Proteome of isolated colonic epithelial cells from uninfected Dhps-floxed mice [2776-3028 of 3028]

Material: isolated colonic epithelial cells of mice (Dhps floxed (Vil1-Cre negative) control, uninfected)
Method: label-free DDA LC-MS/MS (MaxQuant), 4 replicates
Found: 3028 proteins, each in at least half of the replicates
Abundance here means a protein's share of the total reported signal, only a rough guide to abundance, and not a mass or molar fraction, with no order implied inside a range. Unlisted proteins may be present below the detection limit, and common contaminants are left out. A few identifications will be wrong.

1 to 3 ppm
Abcd1 (ATP-binding cassette sub-family D member 1)
Abhd10 (Palmitoyl-protein thioesterase ABHD10, mitochondrial)
Actr10 (Actin-related protein 10)
Ago2 (Protein argonaute-2)
Ahsg (Alpha-2-HS-glycoprotein)
Aldh1l2 (Mitochondrial 10-formyltetrahydrofolate dehydrogenase)
Angel2 (Protein angel homolog 2)
Ankh (Mineralization regulator ANKH)
Ankrd13a/Ankrd13d (Ankyrin repeat domain-containing protein 13A)
Apoa4 (Apolipoprotein A-IV)
App (Amyloid-beta precursor protein)
Arap1 (Arf-GAP with Rho-GAP domain, ANK repeat and PH domain-containing protein 1)
Arhgap5 (Rho GTPase-activating protein 5)
Arhgdib (Rho GDP-dissociation inhibitor 2)
Arhgef1 (Rho guanine nucleotide exchange factor 1)
Arhgef5 (Rho guanine nucleotide exchange factor 5)
Arid1a (AT-rich interactive domain-containing protein 1A)
Arrb1 (Beta-arrestin-1)
Atp1b3 (Sodium/potassium-transporting ATPase subunit beta-3)
Bag6 (Large proline-rich protein BAG6)
Bmal1 (Basic helix-loop-helix ARNT-like protein 1)
Bysl (Bystin)
C2cd2l (Phospholipid transfer protein C2CD2L)
Calml4 (Calmodulin-like protein 4)
Cdk2/Cdk3 (Cyclin-dependent kinase 2)
Cdk7/Dclk3 (Cyclin-dependent kinase 7)
Chia (Acidic mammalian chitinase)
Chil3 (Chitinase-like protein 3)
Clasp1/Clasp2 (CLIP-associating protein 1)
Coa7 (Cytochrome c oxidase assembly factor 7)
Commd9 (COMM domain-containing protein 9)
Cpne1 (Copine-1)
Cpsf2 (Cleavage and polyadenylation specificity factor subunit 2)
Cstf3 (Cleavage stimulation factor subunit 3)
Ctps1 (CTP synthase 1)
Cul3 (Cullin-3)
Cul5 (Cullin-5)
Cyp39a1 (24-hydroxycholesterol 7-alpha-hydroxylase)
Cyp4b1 (Cytochrome P450 4B1)
Ddx18 (ATP-dependent RNA helicase DDX18)
Ddx50 (ATP-dependent RNA helicase DDX50)
Dhrsx (Polyprenol dehydrogenase)
Dnajc8 (DnaJ homolog subfamily C member 8)
Dock6 (Dedicator of cytokinesis protein 6)
Dock7 (Dedicator of cytokinesis protein 7)
Dop1b (Protein DOP1B)
Eno3 (Beta-enolase)
Ephx2 (Bifunctional epoxide hydrolase 2)
Epn3/Epn1 (Epsin-3)
Eral1 (GTPase Era, mitochondrial)
Ergic3 (Endoplasmic reticulum-Golgi intermediate compartment protein 3)
Exosc4 (Exosome complex component RRP41)
Fadd (FAS-associated death domain protein)
Farp2 (FERM, ARHGEF and pleckstrin domain-containing protein 2)
Fcho2 (F-BAR domain only protein 2)
Fermt1 (Fermitin family homolog 1)
Fgb (Fibrinogen beta chain)
Fxn (Frataxin, mitochondrial)
Galm (Galactose mutarotase)
Ghdc (GH3 domain-containing protein)
Grn (Progranulin)
Heatr5a (HEAT repeat-containing protein 5A)
Hectd1 (E3 ubiquitin-protein ligase HECTD1)
Herc4 (Probable E3 ubiquitin-protein ligase HERC4)
Hmgcr (3-hydroxy-3-methylglutaryl-coenzyme A reductase)
Hpx (Hemopexin)
Hspa14 (Heat shock 70 kDa protein 14)
Hspb1 (Heat shock protein beta-1)
Ifi35 (Interferon-induced 35 kDa protein homolog)
Inpp1 (Inositol polyphosphate 1-phosphatase)
Ints9 (Integrator complex subunit 9)
Ipo11 (Importin-11)
Itgav (Integrin alpha-V)
Itih3 (Inter-alpha-trypsin inhibitor heavy chain H3)
Kalrn (Kalirin)
Kcnq1 (Potassium voltage-gated channel subfamily KQT member 1)
Klf5 (Krueppel-like factor 5)
Larp1 (La-related protein 1)
Lnpk (Endoplasmic reticulum junction formation protein lunapark)
Lpgat1 (Acyl-CoA:lysophosphatidylglycerol acyltransferase 1)
Lpin3 (Phosphatidate phosphatase LPIN3)
Lrrfip1 (Leucine-rich repeat flightless-interacting protein 1)
Ltf (Lactotransferrin)
Macf1 (Microtubule-actin cross-linking factor 1, isoforms 1/2/3/4)
Meak7 (MTOR-associated protein MEAK7)
Metap1 (Methionine aminopeptidase 1)
Mgat4b (Alpha-1,3-mannosyl-glycoprotein 4-beta-N-acetylglucosaminyltransferase B)
Mgll (Monoglyceride lipase)
Mical1 ([F-actin]-monooxygenase MICAL1)
Mrpl54 (Large ribosomal subunit protein mL54)
Mrps33 (Small ribosomal subunit protein mS33)
Msh2 (DNA mismatch repair protein Msh2)
Mtfp1 (Mitochondrial fission process protein 1)
Mtm1 (Myotubularin)
Mtus1 (Microtubule-associated tumor suppressor 1 homolog)
Muc4 (Mucin-4)
Naa25 (N-alpha-acetyltransferase 25, NatB auxiliary subunit)
Nde1/Ndel1 (Nuclear distribution protein nudE homolog 1)
Nedd4l (E3 ubiquitin-protein ligase NEDD4-like)
Nemp1 (Nuclear envelope integral membrane protein 1)
Nmt1 (Glycylpeptide N-tetradecanoyltransferase 1)
Noc3l (Nucleolar complex protein 3 homolog)
Noc4l (Nucleolar complex protein 4 homolog)
Nol6 (Nucleolar protein 6)
Numb (Protein numb homolog)
P10404 (MLV-related proviral Env polyprotein)
Panx1 (Pannexin-1)
Parp14 (Protein mono-ADP-ribosyltransferase PARP14)
Pbrm1 (Protein polybromo-1)
Pbxip1 (Pre-B-cell leukemia transcription factor-interacting protein 1)
Pef1 (Peflin)
Pex16 (Peroxisomal membrane protein PEX16)
Pgs1 (CDP-diacylglycerol--glycerol-3-phosphate 3-phosphatidyltransferase, mitochondrial)
Pigo (GPI ethanolamine phosphate transferase 3, catalytic subunit)
Pik3c2a (Phosphatidylinositol 4-phosphate 3-kinase C2 domain-containing subunit alpha)
Pla2g4a (Cytosolic phospholipase A2)
Pmvk (Phosphomevalonate kinase)
Ppp1cc (Serine/threonine-protein phosphatase PP1-gamma catalytic subunit)
Prkci (Protein kinase C iota type)
Prrc2a (Protein PRRC2A)
Rad50 (DNA repair protein RAD50)
Ralgapb (Ral GTPase-activating protein subunit beta)
Ranbp3 (Ran-binding protein 3)
Rasef (Ras and EF-hand domain-containing protein homolog)
Rbm15 (RNA-binding protein 15)
Rbm28 (RNA-binding protein 28)
Rfc4 (Replication factor C subunit 4)
Rif1 (Telomere-associated protein RIF1)
Rpf2 (Ribosome production factor 2 homolog)
Rpp30 (Ribonuclease P protein subunit p30)
Rprd2 (Regulation of nuclear pre-mRNA domain-containing protein 2)
Scd2/Scd3/Scd1 (Stearoyl-CoA desaturase 2)
Slc50a1 (Sugar transporter SWEET1)
Slco2a1 (Solute carrier organic anion transporter family member 2A1)
Slk (STE20-like serine/threonine-protein kinase)
Slmap (Sarcolemmal membrane-associated protein)
Specc1l (Cytospin-A)
Srek1 (Splicing regulatory glutamine/lysine-rich protein 1)
Srm (Spermidine synthase)
Tax1bp1 (Tax1-binding protein 1 homolog)
Tbcb (Tubulin-folding cofactor B)
Tcaf2 (TRPM8 channel-associated factor 2)
Timm8b (Mitochondrial import inner membrane translocase subunit Tim8 B)
Tm7sf2 (Delta(14)-sterol reductase TM7SF2)
Tnpo3 (Transportin-3)
Tomm34 (Mitochondrial import receptor subunit TOM34)
Trappc6b (Trafficking protein particle complex subunit 6B)
Ubr5 (E3 ubiquitin-protein ligase UBR5)
Unc93b1 (Protein unc-93 homolog B1)
Uqcc1 (Ubiquinol-cytochrome c reductase complex assembly factor 1)
Utp20 (Small subunit processome component 20 homolog)
Vamp7 (Vesicle-associated membrane protein 7)
Virma (Protein virilizer homolog)
Wwp2 (NEDD4-like E3 ubiquitin-protein ligase WWP2)
Xrcc5 (X-ray repair cross-complementing protein 5)
Ythdf2 (YTH domain-containing family protein 2)

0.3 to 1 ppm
Adnp (Activity-dependent neuroprotector homeobox protein)
Alad (Delta-aminolevulinic acid dehydratase)
Amfr (E3 ubiquitin-protein ligase AMFR)
Antkmt (Adenine nucleotide translocase lysine N-methyltransferase)
Ascc2 (Activating signal cointegrator 1 complex subunit 2)
Bcap29 (B-cell receptor-associated protein 29)
Cars1 (Cysteine--tRNA ligase, cytoplasmic)
Cebpz (CCAAT/enhancer-binding protein zeta)
Commd5 (COMM domain-containing protein 5)
Cps1 (Carbamoyl-phosphate synthase [ammonia], mitochondrial)
Cpsf7 (Cleavage and polyadenylation specificity factor subunit 7)
Defa20 (Alpha-defensin 20)
Dhrs9 (Dehydrogenase/reductase SDR family member 9)
Dnajc19 (Mitochondrial import inner membrane translocase subunit TIM14)
Dock5 (Dedicator of cytokinesis protein 5)
Dpy30 (Protein dpy-30 homolog)
Dynlt1 (Dynein light chain Tctex-type 1)
Ehbp1l1 (EH domain-binding protein 1-like protein 1)
Elovl7 (Very long chain fatty acid elongase 7)
Eps15l1 (Epidermal growth factor receptor substrate 15-like 1)
Fastkd5 (FAST kinase domain-containing protein 5, mitochondrial)
Fgg (Fibrinogen gamma chain)
Ftsj3 (pre-rRNA 2'-O-ribose RNA methyltransferase FTSJ3)
Gcg (Pro-glucagon)
Gnl3 (Guanine nucleotide-binding protein-like 3)
Hars1 (Histidine--tRNA ligase, cytoplasmic)
Hax1 (HCLS1-associated protein X-1)
Htt (Huntingtin)
Igbp1/Igbp1b (Immunoglobulin-binding protein 1)
Ipo4 (Importin-4)
Ltn1 (E3 ubiquitin-protein ligase listerin)
Marcksl1 (MARCKS-related protein)
Mms19 (MMS19 nucleotide excision repair protein homolog)
Morc3 (MORC family CW-type zinc finger protein 3)
Mrps18c (Small ribosomal subunit protein bS18m)
Naip2 (Baculoviral IAP repeat-containing protein 1b)
Ncapd2 (Condensin complex subunit 1)
Nfkb2 (Nuclear factor NF-kappa-B p100 subunit)
Nop9 (Nucleolar protein 9)
Nup188 (Nucleoporin NUP188)
Oas3 (2'-5'-oligoadenylate synthase 3)
P01646 (Ig kappa chain V-V region HP 123E6)
Patj (InaD-like protein)
Paxbp1 (PAX3- and PAX7-binding protein 1)
Pdpr (Pyruvate dehydrogenase phosphatase regulatory subunit, mitochondrial)
Pdss1 (All trans-polyprenyl-diphosphate synthase PDSS1)
Plg (Plasminogen)
Plin1 (Perilipin-1)
Ptp4a2 (Protein tyrosine phosphatase type IVA 2)
Pxn (Paxillin)
Rab4a (Ras-related protein Rab-4A)
Rfc5 (Replication factor C subunit 5)
Rhoc (Rho-related GTP-binding protein RhoC)
Ric8a (Chaperone Ric-8A)
Scrn2 (Secernin-2)
Slc8a1 (Sodium/calcium exchanger 1)
Smad4 (Mothers against decapentaplegic homolog 4)
Stard4 (StAR-related lipid transfer protein 4)
Stat2 (Signal transducer and activator of transcription 2)
Tefm (Transcription elongation factor, mitochondrial)
Tgfbi (Transforming growth factor-beta-induced protein ig-h3)
Tln2 (Talin-2)
Tpp2 (Tripeptidyl-peptidase 2)
Trappc11 (Trafficking protein particle complex subunit 11)
Trim56 (E3 ubiquitin-protein ligase TRIM56)
Tubgcp3 (Gamma-tubulin complex component 3)
Twf2 (Twinfilin-2)
Uap1l1 (UDP-N-acetylhexosamine pyrophosphorylase-like protein 1)
Unc45a (Protein unc-45 homolog A)
Utp4 (U3 small nucleolar RNA-associated protein 4 homolog)
Vbp1 (Prefoldin subunit 3)
Vps13a (Intermembrane lipid transfer protein VPS13A)
Vps35l (VPS35 endosomal protein-sorting factor-like)
Vps52 (Vacuolar protein sorting-associated protein 52 homolog)
Wdr12 (Ribosome biogenesis protein WDR12)
Wdr75 (WD repeat-containing protein 75)
Zzef1 (Zinc finger ZZ-type and EF-hand domain-containing protein 1)

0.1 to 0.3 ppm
Ap4e1 (AP-4 complex subunit epsilon-1)
Baz1a (Bromodomain adjacent to zinc finger domain protein 1A)
Cdk13 (Cyclin-dependent kinase 13)
Ckb (Creatine kinase B-type)
Ints2 (Integrator complex subunit 2)
Kdsr (3-ketodihydrosphingosine reductase)
Lamb1 (Laminin subunit beta-1)
Mbd3 (Methyl-CpG-binding domain protein 3)
Med24 (Mediator of RNA polymerase II transcription subunit 24)
Nol11 (Nucleolar protein 11)
Oas2 (2'-5'-oligoadenylate synthase 2)
Ormdl1 (ORM1-like protein 1)
Pex6 (Peroxisomal ATPase PEX6)
Pi4ka (Phosphatidylinositol 4-kinase alpha)
Rreb1 (Ras-responsive element-binding protein 1)
Sbf1 (Myotubularin-related protein 5)
Usp15 (Ubiquitin carboxyl-terminal hydrolase 15)
Vipas39 (Spermatogenesis-defective protein 39 homolog)

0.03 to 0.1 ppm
Gatb (Glutamyl-tRNA(Gln) amidotransferase subunit B, mitochondrial)
Serpina3m (Serine protease inhibitor A3M)